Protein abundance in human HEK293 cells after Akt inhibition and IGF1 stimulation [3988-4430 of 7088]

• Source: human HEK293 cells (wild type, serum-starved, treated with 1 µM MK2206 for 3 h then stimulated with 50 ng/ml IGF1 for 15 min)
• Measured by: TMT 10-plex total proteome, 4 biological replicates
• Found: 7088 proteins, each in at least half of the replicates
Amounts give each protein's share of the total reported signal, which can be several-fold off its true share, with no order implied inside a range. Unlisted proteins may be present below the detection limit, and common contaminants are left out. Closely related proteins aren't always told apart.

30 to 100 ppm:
• ABCD1
• ABI1
• ABLIM1
• ACAA1
• ACBD5
• ACBD6
• ACTR10
• ACTR5
• AIDA
• AIF1L
• ALG2
• ALG5
• ANKRD28
• ANO6
• APLP2
• ARFRP1
• ARHGEF18
• ARID3A
• ARID4A
• ARL13B
• ARL6IP1
• ARL6IP4
• ARMC1
• ARMC8
• ARRB2
• ATAD3B
• ATG4B
• ATG4C
• ATOX1
• ATP6AP2
• ATP6V0A2
• ATXN3
• AUH
• BBS7
• BBX
• BIN1
• BLOC1S3
• BLTP3B
• BRF1
• BUD23
• C19orf47
• C1orf52
• C7orf25
• CAAP1
• CAMK2G
• CASP2
• CASP6
• CASP8AP2
• CAV1
• CBL
• CBX4
• CC2D1B
• CCDC12
• CCDC9
• CCNH
• CCNK
• CCNY
• CCZ1/CCZ1B
• CD276
• CDC42EP1
• CDC45
• CDCA5
• CDH2
• CDK7
• CDKAL1
• CDKN2C
• CDO1
• CECR2
• CELF2
• CEP41
• CHDH
• CHMP1B
• CISD1
• CLCN3
• CLP1
• CLU
• CMC1
• CNNM4
• CNOT6L
• CNOT7
• COG2
• COG3
• COG8
• COPS8
• COQ6
• COQ9
• CRABP2
• CRAT
• CRYBG3
• CSNK1G3/CSNK1G1
• CTNNAL1
• CTSL
• CUTC
• CXorf38
• CYB5B
• DAG1
• DCAF6
• DCAF8
• DCAKD
• DDHD1
• DENND10/DENND10P1
• DFFB
• DGUOK
• DHRS7B
• DHX35
• DMAC2L
• DNAH11
• DNAJB4
• DNMBP
• DOCK5
• DONSON
• DPH1
• DROSHA
• DUSP3
• DVL3
• ECD
• ECE2
• ECHDC1
• EDRF1
• EIF1/EIF1B
• EIF4ENIF1
• EMC4
• EMC7
• EML3
• ENO2
• ERBB2
• ERCC4
• ERCC6
• EXO1
• EXOC6
• EXOSC3
• EYA3
• FAM118B
• FAM133B
• FAM76B
• FBLL1
• FBXO7
• FDX1
• FHL3
• FKBP14
• FLAD1
• FLYWCH2
• FNTB
• FOXRED1
• GAB1
• GABPB2
• GALE
• GAN
• GAS1
• GDPD1
• GEMIN2
• GEMIN8
• GLB1
• GLDC
• GMNN
• GNAI1
• GOLGA5
• GOLM1
• GPAA1
• GPAT4
• GPATCH1
• GPBP1
• GRB10
• GRPEL2
• GSTZ1
• GTPBP2
• GXYLT1
• GYG1
• HAUS1
• HAX1
• HEATR5A
• HEATR6
• HEXIM1
• HIKESHI
• HMG20B
• HS1BP3
• HSDL1
• HSPA2
• HYCC1
• HYDIN
• ICE1
• IFT122
• IFT56
• IKBKG
• ING5
• INPP4A
• INTS14
• INTS9
• IP6K1
• ISCA2
• ITGA2
• ITSN2
• JAM3
• JPH1
• KAT8
• KCTD15
• KCTD3
• KDM5A
• KIAA2013
• KIF18B
• KLF16
• KNSTRN
• KPNA3
• KSR1
• KTI12
• LAMTOR1
• LENG8
• LGALS1
• LGMN
• LPP
• LSM7
• LXN
• MAF1
• MAGI3
• MAN1B1
• MAPK12
• MAPKAP1
• MAPKAPK3
• MARS2
• MAU2
• MBOAT7
• MCU
• MCUR1
• MDK
• MED20
• MED27
• MED4
• MED6
• MED8
• MFF
• MGARP
• MICU1
• MLF2
• MLH1
• MPC2
• MRGBP
• MRPL18
• MRPL23
• MRPL27
• MRPL42
• MRPS10
• MRPS11
• MRPS16
• MRPS17
• MRPS21
• MSI1
• MTA3
• MTARC2
• MTERF4
• MTFP1
• MTMR2
• MVD
• MVK
• NAXD
• NCKIPSD
• NDUFAF3
• NDUFB8
• NECAP2
• NEDD4
• NEK4
• NEURL4
• NFIA
• NFKBIB
• NFYC
• NHP2
• NKTR
• NME7
• NMNAT1
• NMT2
• NRBP1
• NRM
• NSL1
• NSMCE4A
• NTMT1
• NUBPL
• NUDT19
• NUDT4
• NUMB
• NXT1
• OSBPL10
• OSBPL1A
• OSBPL6
• OSTF1
• OTUD6B
• PAN3
• PASK
• PAWR
• PCYT2
• PDCD2
• PDPK2P/PDPK1
• PEF1
• PEX11B
• PHRF1
• PINX1
• PIP5K1A
• PKMYT1
• PLBD2
• PLD3
• PLXNA1
• POFUT2
• POLB
• POLR1F
• POLR2I
• POP4
• PPFIBP1
• PPP1R12C
• PPP4R3B
• PRKACB
• PRKRIP1
• PRR12
• PSMF1
• PTBP2
• PTK2
• PTPN9
• PVR
• RAB12
• RAB24
• RAB5A
• RABEPK
• RAD18
• RANBP6
• RAP1A
• RASA2
• RASAL2
• RB1
• RCCD1
• RCOR3
• RELCH
• RER1
• RGS10
• RHOB
• RHOG
• RIMOC1
• RIPK2
• RMDN3
• RMI2
• RNASEH2C
• RPIA
• RPL36AL
• RPP30
• RTF2
• RTTN
• RYBP
• SCAI
• SCAPER
• SCD
• SFXN3
• SH3BGRL3
• SIRT2
• SLC1A3
• SLC27A3
• SMCR8
• SMG5
• SMOC1
• SNAPC4
• SNRPD1
• SNX7
• SOAT1
• SORBS3
• SORT1
• SPIN1
• SPTY2D1
• STAM2
• STARD7
• STEAP3
• STK25
• STOM
• STX10
• STX17
• STXBP4
• SUOX
• SUPT4H1
• SYNGR2
• SYNRG
• TAF6L
• TAF7
• TAMM41
• TARBP2
• TBP/TBPL2
• TCF25
• TDRD7
• TEAD1
• TFCP2
• TGFBRAP1
• TGS1
• THAP12
• THEM6
• TMEM11
• TMEM147
• TMEM65
• TMEM9
• TMX2
• TOM1
• TOR1AIP2
• TOR1B
• TRAPPC8
• TRIM32
• TRIOBP
• TRMU
• TSPYL1
• TSR2
• TTC9C
• TUBGCP6
• TXNL4A
• TYW3
• UBAC2
• UBE2G2
• UBE2J1
• UBN2
• UBQLN2
• UCKL1
• UFSP2
• UNG
• USP28
• USP4
• UXT
• VKORC1L1
• VPS13A
• VPS13D
• VPS33A
• WBP4
• WDFY1
• WDR45
• WDR59
• WDR6
• WDR7
• WIPF2
• WLS
• WNK2
• YBEY
• YRDC
• ZCRB1
• ZEB1
• ZFHX4
• ZMYM1
• ZNF148
• ZNF48
• ZNF574
• ZNF740
• ZNF771
• ZNF800
• ZNG1A/ZNG1B/ZNG1C/…
• ZYG11B